== CHLRE_03g193850v5 Succinate--CoA ligase [ADP-forming] subunit alpha, mitochondrial in Chlamydomonas reinhardtii ==

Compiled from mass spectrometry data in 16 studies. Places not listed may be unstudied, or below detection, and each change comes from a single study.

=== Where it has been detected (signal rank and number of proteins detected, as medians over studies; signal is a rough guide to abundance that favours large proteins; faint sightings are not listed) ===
  cultured cells  #580 of 2400 (14 studies, middle half 350 to 740)

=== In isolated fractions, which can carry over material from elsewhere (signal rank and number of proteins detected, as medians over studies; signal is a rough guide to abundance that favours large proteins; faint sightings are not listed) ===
  cultured cells, mitochondria  #29 of 600 (1 study)
  cultured cells, thylakoids  #370 of 2200 (1 study)
  cultured cells, membranes  #540 of 1800 (1 study)